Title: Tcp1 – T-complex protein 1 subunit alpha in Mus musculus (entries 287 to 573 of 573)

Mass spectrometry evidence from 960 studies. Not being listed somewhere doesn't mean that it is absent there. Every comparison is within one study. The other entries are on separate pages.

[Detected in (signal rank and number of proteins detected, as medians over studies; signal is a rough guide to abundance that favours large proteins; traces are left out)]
- astrocytes  #760 of 6800 (2 studies, 570 to 950)
- heart left ventricle  #470 of 2500 (8 studies, middle half 340 to 520)
- cornea  #300 of 1000 (2 studies, 230 to 360)
- pancreas  #660 of 4800 (4 studies, 260 to 870)
- skin  #490 of 2600 (4 studies, 400 to 570)
- synovial fluid  #430 of 2000 (1 study)
- cone photoreceptors  #320 of 1100 (1 study)
- mesangial cells  #580 of 3500 (1 study)
- colon enterocytes  #380 of 1500 (1 study)
- frontal cortex  #640 of 4200 (3 studies, 260 to 740)
- adipose tissue  #800 of 6500 (1 study)
- rectus femoris muscle  #510 of 2700 (1 study)
- flexor digitorum brevis muscle  #410 of 1700 (1 study)
- subcutaneous adipose tissue  #790 of 6200 (2 studies, 720 to 860)
- gonadal white adipocytes  #880 of 7600 (1 study)
- triceps brachii muscle  #460 of 2000 (1 study)
- colon secretory progenitor cells  #350 of 1100 (1 study)
- bone marrow-derived macrophages (Mus musculus with Mycobacterium avium)  #480 of 2100 (1 study)
- colon tuft cells  #300 of 830 (1 study)
- hepatocytes  #660 of 3900 (5 studies, 280 to 1900)
- aorta  #560 of 2800 (6 studies, 320 to 960)
- brown adipose tissue  #660 of 3800 (12 studies, middle half 540 to 750)
- cardiomyocytes  #460 of 1800 (3 studies, 420 to 880)
- kidney abscess (Mus musculus with Staphylococcus aureus)  #500 of 2100 (1 study)
- medial forebrain bundle  #430 of 1500 (1 study)
- intestine  #860 of 6000 (4 studies, 270 to 1500)
- heart  #650 of 3400 (36 studies, middle half 460 to 800)
- ventral mesencephalon  #440 of 1500 (1 study)
- cortical GFP-negative cells  #720 of 3900 (2 studies, 640 to 800)
- prostate  #640 of 3100 (2 studies, 590 to 690)
- mast cells  #940 of 6600 (1 study)
- heart infarct border zone  #630 of 2900 (1 study)
- myeloid-derived suppressor cells  #220 of 340 (1 study)
- right ventricle  #820 of 4800 (4 studies, 360 to 1800)
- tear fluid  #440 of 1300 (2 studies, 340 to 540)
- extensor digitorum longus muscle  #720 of 3400 (2 studies, 400 to 1000)
- cecal submucosal edema  #560 of 2100 (1 study)
- cortex  #720 of 3400 (4 studies, 340 to 1000)
- intestinal crypts  #770 of 3800 (2 studies, 670 to 880)
- cerebral microvessels  #610 of 2300 (1 study)
- ileum  #520 of 1600 (3 studies, 210 to 580)
- subcutaneous white adipose tissue  #1000 of 6100 (3 studies, 760 to 1000)
- abscess interface (Mus musculus with Staphylococcus aureus)  #610 of 2200 (1 study)
- caudate putamen  #510 of 1500 (1 study)
- soleus muscle  #860 of 4200 (7 studies, 430 to 1600)
- saliva  #690 of 2700 (1 study)
- tibialis anterior muscle  #600 of 2000 (3 studies, 360 to 1100)
- gastrocnemius muscle  #760 of 3100 (6 studies, 340 to 980)
- left ventricle  #960 of 4700 (6 studies, 380 to 1800)
- kidney tubules  #1100 of 6100 (2 studies, 730 to 1500)
- skeletal muscle  #810 of 3300 (15 studies, middle half 480 to 900)
- ear dermis  #640 of 2000 (1 study)
- back skin dermis  #640 of 1900 (1 study)
- circle of Willis  #960 of 4000 (1 study)
- kidney (Mus musculus with Mouse kidney parvovirus)  #710 of 2100 (1 study)
- Purkinje cells  #800 of 2600 (1 study)
- ileum (Mus musculus with Schistosoma mansoni)  #530 of 1100 (1 study)
- intestinal crypt (Paneth cell-enriched)  #520 of 1000 (1 study)
- trachea  #590 of 1300 (1 study)
- aortic root  #850 of 2400 (1 study)
- primary hepatocytes  #1200 of 4900 (2 studies, 580 to 1800)
- skeletal muscle fibers  #710 of 1700 (2 studies, 510 to 900)
- intestinal smooth muscle  #550 of 960 (1 study)
- kidney cortex  #750 of 1700 (2 studies, 630 to 870)
- intestinal villus  #580 of 1000 (1 study)
- superior mesenteric artery  #980 of 2400 (1 study)
- blood plasma  #660 of 1100 (3 studies, 480 to 660)
- lung endothelial cells  #620 of 900 (1 study)
- liver-recruited macrophages  #1400 of 4600 (1 study)
- tendon  #1200 of 3000 (2 studies, 1200 to 1300)
- lacrimal gland  #870 of 1500 (1 study)
- cerebrospinal fluid  #1200 of 2800 (1 study)
- urine  #1100 of 2000 (1 study)
- muscle-tendon junction  #1600 of 3400 (1 study)
- cecal contents (microbial community with Mus musculus)  #1200 of 1800 (1 study)
- hippocampal graft (Homo sapiens with Mus musculus)  #3100 of 7600 (1 study)
- bloodstream-form parasites (Trypanosoma brucei brucei with Mus musculus)  #3000 of 5300 (1 study)

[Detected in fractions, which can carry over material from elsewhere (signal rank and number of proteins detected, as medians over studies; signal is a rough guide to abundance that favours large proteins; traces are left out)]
- neocortex, 80S ribosomes  #29 of 2200 (1 study)
- embryonic stem cells, cytosol  #42 of 3300 (1 study)
- cancer-associated fibroblasts, culture medium  #49 of 3400 (1 study)
- J774 macrophages, light membranes  #49 of 3100 (1 study)
- embryonic fibroblasts, membranes  #72 of 3700 (1 study)
- embryonic fibroblasts, chromatin gradient fraction 4  #53 of 1900 (1 study)
- MIN6 cells, extracellular vesicles  #40 of 1100 (1 study)
- testis, 80S ribosomes  #48 of 1400 (1 study)
- RAW264.7 osteoclast-like cells, extracellular vesicles  #32 of 610 (1 study)
- MH-S cells, extracellular vesicles  #86 of 4300 (1 study)
- C2C12 cells, cytoplasm  #140 of 6900 (1 study)
- SCLC cells, extracellular vesicles  #81 of 2300 (1 study)
- epiblast stem cells, chromatin  #120 of 4000 (1 study)
- bone marrow, cytoplasm  #180 of 7300 (1 study)
- stem cells, chromatin  #150 of 4300 (1 study)
- embryonic stem cells, ribosome pellet  #62 of 730 (1 study)
- liver, extracellular matrix  #120 of 2800 (1 study)
- frontal cortex, synaptosomes  #130 of 3000 (1 study)
- E0771 LM2 cells, plasma membrane  #140 of 3300 (1 study)
- primary myoblasts, cytoplasm  #160 of 3800 (1 study)
- neocortex, polysomes  #110 of 2000 (1 study)
- pancreas, soluble fraction  #160 of 4000 (1 study)
- cortical neuron soma, soma  #200 of 5800 (1 study)
- embryonic fibroblasts, chromatin gradient fraction 5  #63 of 570 (1 study)
- MC38 cells, culture medium  #110 of 1800 (1 study)
- dermal microvascular endothelial cells, extracellular vesicles  #150 of 3300 (1 study)
- liver, extracellular vesicles  #99 of 1400 (1 study)
- cytotoxic T cells, extracellular vesicles  #96 of 1100 (2 studies, 68 to 120)
- 4T1 cells, extracellular vesicles  #98 of 1100 (1 study)
- astrocytes, culture medium  #170 of 3400 (1 study)
- 4T1 cells, small extracellular vesicles  #170 of 3300 (2 studies, 160 to 190)
- bone marrow c-Kit+ cells, culture medium  #99 of 1000 (1 study)
- retina, membranes  #200 of 4200 (1 study)
- MC3T3-E1 cells, matrix vesicles  #140 of 1600 (1 study)
- embryonic fibroblasts, cytoplasm  #150 of 2000 (1 study)
- cortical cultures, culture medium (Mus musculus with Human alphaherpesvirus 1)  #170 of 2600 (1 study)
- cortical neurons, membranes  #150 of 1900 (1 study)
- induced regulatory T cells, cell surface  #170 of 2400 (1 study)
- small intestinal epithelial cells, cytosol  #240 of 4900 (1 study)
- mesothelial cells, cytosol  #230 of 4200 (1 study)
- retina outer nuclear layer, outer nuclear layer  #210 of 3200 (1 study)
- embryonic fibroblasts, chromatin gradient fraction 3  #120 of 990 (1 study)
- Neuro-2a cells, soluble fraction  #130 of 1300 (1 study)
- cortical cultures, culture medium  #190 of 2500 (1 study)
- embryonic stem cells, nuclear extract  #220 of 3200 (2 studies, 100 to 330)
- splenic dendritic cells, intracellular compartment  #150 of 1500 (1 study)
- retina photoreceptor segments, photoreceptor segments  #220 of 3000 (1 study)
- hepatic stellate cells, cytosol  #220 of 3100 (1 study)
- brain endothelial cells, extracellular vesicles  #280 of 4900 (1 study)
- prefrontal cortex, synaptic membranes  #230 of 3100 (1 study)
- cortical neuron neurites, neurites  #280 of 4500 (1 study)
- bone marrow neutrophils, neutrophil extracellular traps (Mus musculus with SFTS virus)  #270 of 4200 (1 study)
- striatum synaptosomes, synaptosomes  #210 of 2500 (1 study)
- hippocampus, plaque penumbra 2  #91 of 440 (1 study)
- bone marrow neutrophils, neutrophil extracellular traps  #300 of 4600 (1 study)
- TKE2 cells, extracellular vesicles  #150 of 1200 (1 study)
- macrophages, ribosomes  #180 of 1400 (1 study)
- hepatic stellate cells, membranes  #290 of 3900 (1 study)
- embryonic stem cells, acid-extracted histones  #75 of 260 (1 study)
- embryonic stem cells, ribosome-associated proteins  #130 of 730 (1 study)
- intestinal organoids, mitochondria  #240 of 2700 (1 study)
- early differentiated embryonic stem cells, chromatin  #300 of 4200 (1 study)
- T-cell blasts, T-cell immunological synaptosomes  #270 of 3300 (1 study)
- gastrocnemius muscle, soluble fraction  #310 of 4300 (1 study)
- brain endothelial cells, culture medium  #220 of 2000 (1 study)
- embryonic fibroblasts, chromatin gradient fraction 2  #220 of 1900 (1 study)
- pancreatic cancer cells, culture medium  #270 of 2800 (1 study)
- heart left ventricle, soluble fraction  #310 of 3800 (1 study)
- heart, decellularized extracellular matrix  #260 of 2600 (1 study)
- striatum, synaptosomes  #460 of 7800 (1 study)
- RAW264.7 cells, phagosomes  #280 of 2800 (1 study)
- hippocampus, plaque penumbra 1  #100 of 360 (1 study)
- brown adipocytes, mitochondria  #300 of 3200 (1 study)
- cerebral cortex, synaptic fraction  #220 of 1700 (1 study)
- cortical neurons, axons  #180 of 1100 (1 study)
- hippocampus, FACS-sorted mossy fiber synaptosomes  #280 of 2400 (1 study)
- bone marrow-derived macrophages, culture medium  #200 of 1200 (1 study)
- liver, post-nuclear supernatant  #360 of 3800 (1 study)
- lung, nuclear extract  #510 of 7400 (1 study)
- brain microvessels, microvascular fragments  #570 of 9100 (1 study)
- hepatocytes, culture medium  #220 of 1400 (1 study)
- T cells, extracellular vesicles  #150 of 620 (1 study)
- C2C12 myotubes, culture medium  #220 of 1200 (1 study)
- 9091 pancreatic cancer cells, culture medium  #330 of 2700 (1 study)
- RAW264.7 cells, culture medium  #170 of 680 (1 study)
- brain, extracellular vesicles  #290 of 2100 (3 studies, 53 to 590)
- embryonic stem cells, nucleus  #420 of 4200 (3 studies, 51 to 690)
- liver, cytoplasm  #520 of 6600 (1 study)
- cerebellum, synaptic membranes  #360 of 3000 (1 study)
- heart, membranes  #410 of 3800 (2 studies, 390 to 430)
- small intestinal epithelial cells, membranes  #540 of 6400 (1 study)
- iKras PDAC cells, OOPS organic phase  #350 of 2600 (1 study)
- embryonic stem cells, mitotic chromosomes  #380 of 3100 (1 study)
- 4T1 cells, big extracellular vesicles  #170 of 620 (1 study)
- lung, extracellular vesicles  #420 of 3600 (1 study)
- hippocampus, synaptic membranes  #380 of 2900 (1 study)
- cytotoxic T cells, culture medium  #230 of 1000 (1 study)
- brain, membranes  #450 of 3900 (3 studies, 350 to 740)
- 8661 pancreatic cancer cells, culture medium  #370 of 2600 (1 study)
- B16-F10 cells, extracellular vesicles  #280 of 1400 (2 studies, 240 to 310)
- hippocampus, cytosol  #650 of 7800 (1 study)
- inferior colliculus, synaptosome-enriched P2 fraction  #510 of 4700 (1 study)
- T-cell blasts, exosomes  #420 of 3100 (1 study)
- cerebral cortex, synaptosomes  #610 of 6400 (2 studies, 350 to 880)
- mesothelial cells, membranes  #590 of 6000 (1 study)
- embryonic fibroblasts, culture medium  #370 of 2300 (2 studies, 220 to 520)
- hippocampus, soluble fraction  #300 of 1500 (1 study)
- cerebral cortex, cytosol  #710 of 8200 (1 study)
- brain, synaptic vesicles  #440 of 3100 (1 study)
- cultured cancer cell lines, extracellular vesicles  #290 of 1400 (1 study)
- tail tendon, soluble fraction  #400 of 2600 (1 study)
- spleen, integral membranes  #370 of 2200 (1 study)
- brain, synaptoneurosomes  #520 of 4300 (1 study)
- skeletal muscle, cytosol  #320 of 1500 (1 study)
- hippocampus, synaptosomes  #520 of 3900 (6 studies, 380 to 730)
- liver, nuclear extract  #670 of 6500 (1 study)
- brain, synaptosomes  #370 of 1800 (1 study)
- embryonic stem cells, chromatin  #540 of 3900 (4 studies, 180 to 1100)
- skeletal muscle, soluble fraction  #490 of 3100 (1 study)
- cerebral cortex, synaptoneurosomes  #660 of 5500 (2 studies, 610 to 720)
- hippocampus, P2 membrane fraction  #490 of 2900 (1 study)
- spinal cord, insoluble fraction  #560 of 3800 (1 study)
- liver, membranes  #540 of 3500 (1 study)
- lung, integral membranes  #430 of 2200 (1 study)
- urinary bladder, integral membranes  #400 of 1800 (1 study)
- reprogrammed hepatocytes, culture medium  #380 of 1700 (1 study)
- pachytene/diplotene/diakinesis spermatocytes, chromatin  #430 of 2000 (1 study)
- Engelbreth-Holm-Swarm sarcoma, extracellular matrix  #400 of 1600 (1 study)
- kidney, extracted fraction  #470 of 2300 (1 study)
- brain and spinal cord, myelin  #660 of 4400 (1 study)
- cerebellar neurons, axons  #340 of 1100 (1 study)
- lung, soluble fraction  #440 of 1900 (1 study)
- synaptosomes  #560 of 3000 (1 study)
- GT1-7 cells, light organelle pellet  #600 of 3500 (1 study)
- C2C12 cells, nucleus  #780 of 5800 (1 study)
- bone marrow, membranes  #950 of 8500 (1 study)
- B16-F1 cells, extracellular vesicles  #390 of 1500 (1 study)
- B16-F10 cells, protein aggregates  #390 of 1400 (1 study)
- B16-F1R2 cells, extracellular vesicles  #420 of 1500 (1 study)
- striatum, synaptic membranes  #560 of 2700 (2 studies, 520 to 600)
- lung, insoluble fraction  #500 of 2000 (1 study)
- brown adipose tissue, mitochondria  #760 of 4300 (1 study)
- kidney, nuclear extract  #1000 of 7200 (1 study)
- brain, mitochondria  #650 of 2700 (2 studies, 650 to 660)
- pluripotent stem cells, chromatin  #970 of 5600 (1 study)
- GT1-7 cells, mitochondria  #800 of 3400 (1 study)
- gonadal white adipocytes, culture medium  #1400 of 6900 (1 study)

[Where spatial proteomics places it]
- cytosol  RAW264.7 cells
- cytoplasm  liver

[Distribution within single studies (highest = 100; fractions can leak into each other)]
- thymus 100, spleen 73, lung 15, kidney 14
- BV-2 cells 100, cultured microglia 49, microglia 30
- bone marrow 100, brain 86, spleen 85, gonadal adipose tissue 63, down to small intestine 36
- fractions of 4T1 cells: 2800 g pellet 100, small extracellular vesicles 78, large extracellular vesicles 66, blebbisomes 24, down to motile vesicles 3

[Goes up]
- low-quality vs standard-quality feeder layer, medium at 6 h — conditioned medium of lethally irradiated mouse 3T3-J2 fibroblast feeder cells — 2.4-fold (n=3)
- LPS + IL-4 stimulation vs naive — primary B cells from mouse lymph nodes, activated in culture — 1.7-fold (n=3)
- activated vs naive — primary B cells from mouse lymph nodes — 2.2-fold (n=3)
- LPS and IL-4 (24 h) vs naive — CD19+ B cells sorted from lymph nodes of adult C57BL/6 mice — 1.6-fold (n=3)
- anti-CD40 + IL-4 (40 h) vs naive — B cells purified from lymph nodes of adult C57BL/6 mice — 1.5-fold (n=3)
- anti-IgM (40 h) vs naive — B cells purified from lymph nodes of adult C57BL/6 mice — 2-fold (n=3)
- anti-IgM + anti-CD40 (40 h) vs naive — B cells purified from lymph nodes of adult C57BL/6 mice — 2.3-fold (n=3)
- anti-IgM + anti-CD40 + IL-4 (40 h) vs naive — B cells purified from lymph nodes of adult C57BL/6 mice — 2.2-fold (n=3)
- anti-IgM + IL-4 (40 h) vs naive — B cells purified from lymph nodes of adult C57BL/6 mice — 1.9-fold (n=3)
- 24 h anti-CD3/CD28 activation vs resting, wild type — naive CD4 T cells sorted from lymph nodes of mice — 2-fold (n=3)
- CD3/CD28 stimulation for 48 h vs not stimulated, Foxk1 knockout — CD8+ T cells from wild-type mice — 1.5-fold (n=4)
- DSS colitis day 80 vs healthy — decellularized extracellular matrix of colon from mice — 1.5-fold (n=5)
- day 3 vs day 0 of reprogramming, wild-type — mouse embryonic fibroblasts and early iPSC colonies during reprogramming with Yamanaka factors — 1.8-fold (n=3)
- day 3 vs day 0 of reprogramming, CYLD-deficient — mouse embryonic fibroblasts and early iPSC colonies during reprogramming with Yamanaka factors — 1.6-fold (n=3)
- Bud23 knockout (Mck-Cre) vs Cre-negative littermate control — hearts of 26-day-old Bud23 fl/fl mice — 1.6-fold (n=3)
- Barth syndrome model vs wild type, both given solvent — heart tissue of mice — 2.6-fold (n=3)
- Coxiella burnetii infection vs uninfected — extracellular vesicles from J774 mouse macrophage cultures — 1.9-fold
- MYC-driven hepatocellular carcinoma (MYC on) vs normal liver (MYC off) — liver of LAP-tTA/tetO-MYC mice — 2.6-fold (n=9)
- Ba-EVs (periodontitis model) vs control EVs — extracellular vesicles from mouse macrophage cultures — 1.3-fold (n=3)
- 24 h activation with anti-CD3/CD28 vs resting, young mice — naive CD4+ T cells purified from spleens of mice — 1.9-fold (n=3)

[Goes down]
- 4 weeks vs 1 week of age — brain of C57BL/6J mice — 1.7-fold (n=9)
- Cct8 knockout vs wild type, resting — naive CD4 T cells sorted from lymph nodes of mice — 3-fold (n=3)
- Cct8 knockout vs wild type, activated 24 h — naive CD4 T cells sorted from lymph nodes of mice — 3-fold (n=3)
- CYLD-deficient vs wild-type, day 4 of reprogramming — mouse embryonic fibroblasts and early iPSC colonies during reprogramming with Yamanaka factors — 1.5-fold (n=3)
- RAPIDASH eluate vs sucrose cushion pellet — ribosome-associated proteins enriched by RAPIDASH from mouse E14 embryonic stem cells vs ribosome-containing sucrose cushion pellet from mouse E14 embryonic stem cells — 1.8-fold (n=3)
- day 4 neutrophils vs day 0 progenitors, control cells — neutrophils differentiated from mouse Hoxb8 cells for 4 days vs mouse Hoxb8 cell-derived progenitors, before differentiation — 1.9-fold (n=3)
- IMT vs vehicle, both on a chow diet — ultrapure mitochondria isolated from liver of adult male C57BL/6N mice on a chow diet — 2-fold (n=3)
- day 21 vs day 7 of osteogenic differentiation — matrix vesicles isolated from extracellular matrix of MC3T3-E1 mouse osteoblast cultures — 3.2-fold (n=3)
- human aromatase overexpression (AROM+) vs wild type — testis of 11-month-old male mice — 1.8-fold (n=3)
- Mov10l1 conditional knockout vs littermate control — testes of adult mice — 1.5-fold (n=5)

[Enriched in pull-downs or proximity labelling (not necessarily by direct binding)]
- wild-type bait pull-down vs control pull-down — affinity pull-downs from cultured mouse cells — 4.2-fold (n=3)
- TBK1 pull-down vs GFP alone — affinity pull-downs from cultured mouse cells — 3.2-fold (n=8)
- TUBA4A pull-down vs GFP alone — affinity pull-downs from cultured mouse cells — 11000-fold (n=8)
- HDAC1-FLAG pull-down vs control pull-down — anti-FLAG pull-downs from mouse embryonic fibroblasts — 9-fold (n=4)
- GFP-Klhl13 Kelch domain pull-down vs GFP alone — anti-GFP pull-downs from female 1.8XX mouse embryonic stem cells with homozygous Klhl13 deletion expressing GFP-tagged constructs — 71-fold (n=3)
- wild-type HDAC1-Flag pull-down vs no-rescue control pull-down — anti-FLAG pull-downs from Hdac1/2 double-knockout mouse embryonic stem cells — quantified only in HDAC1 WT (n=4)
- BirA*-ILK proximity labelling vs BirA* control — streptavidin pull-downs of biotinylated proteins from mouse im-PSC-C2 pancreatic fibroblasts — 12-fold (n=3)
- Advillin-Cre TurboID vs Cre-negative control, both given biotin water — streptavidin pull-downs from plantar paw skin of adult mice fed biotin water — 2.2-fold (n=9)
- wild-type Cplx4 peptide pull-down vs SNARE-binding-deficient mutant Cplx4 peptide pull-down — Cplx4 peptide affinity purifications from detergent extracts of adult mouse retina — 3.4-fold (n=6, technical repeats)
- APEX2 labeling vs APEX2-negative control — streptavidin pull-downs from ventral midbrain of adult mice with APEX2 expressed in dopaminergic neurons — 6.1-fold (n=4)

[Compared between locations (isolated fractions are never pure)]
- MoVes vs small EVs — extracellular vesicles from mouse 4T1 breast cancer cells — 22-fold lower (n=3)
- MoVes vs large EVs — extracellular vesicles from mouse 4T1 breast cancer cells — 25-fold lower (n=3)
- brain capillary fraction vs whole brain lysate — Mus musculus — 1.7-fold lower (n=4)
- isolated brain endothelial cells vs full brain tissue — Mus musculus — 2.1-fold lower (n=4)
- kidney vs brain — Mus musculus — 1.5-fold lower (n=2)
- kidney vs liver, ZT4 — Mus musculus nuclear extract — 1.5-fold lower (n=3)
- kidney vs liver, ZT7 — Mus musculus nuclear extract — 2-fold lower (n=3)
- abscess vs cortex, 10 days post infection — Mus musculus — 6.1-fold higher (n=2)
- lung vs liver, ZT7 — Mus musculus nuclear extract — 1.6-fold lower (n=3)
- nucleus vs whole cell input — mouse neural stem cells — 1.8-fold higher (n=4)
- nucleus vs cytosol — mouse neural stem cells — 1.7-fold higher (n=4)
- exosomes vs parental cell lysate — Mus musculus T-cell blasts — 1.7-fold lower (n=3)
- TIS vs parental cell lysate — Mus musculus T-cell blasts — 1.6-fold lower (n=3)

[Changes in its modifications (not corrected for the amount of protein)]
- S544 phosphorylation (P11983): TNF vs untreated, both unstimulated — mouse 3T3-L1 adipocytes differentiated in culture — 2-fold lower (n=4)
- S544 phosphorylation (P11983): long-acting glucagon analogue vs vehicle, chow diet — liver of mice — 1.6-fold lower (n=4)
- S544 phosphorylation (P11983): Fgfr2 lacking exon 18 overexpression vs GFP — mouse NMuMG mammary epithelial cells stably expressing the indicated construct — 1.6-fold lower (n=4)
- S551 phosphorylation (P11983): ruxolitinib and EPO vs EPO alone, wild-type JAK2 — mouse Ba/F3 pro-B cells expressing JAK2 — 2.6-fold higher (n=4)